== RPL31 (60S ribosomal protein L31), Felis catus [A0A2I2U6W8] ==

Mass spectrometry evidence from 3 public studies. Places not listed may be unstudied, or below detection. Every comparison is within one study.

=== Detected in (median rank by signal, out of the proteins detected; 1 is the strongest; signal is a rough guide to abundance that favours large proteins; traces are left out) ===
connective tissue — #110 of 1800 (1 study)
skeletal muscle — #290 of 2100 (1 study)
blood serum — #440 of 1600 (1 study)
oocytes — #1400 of 3200 (1 study)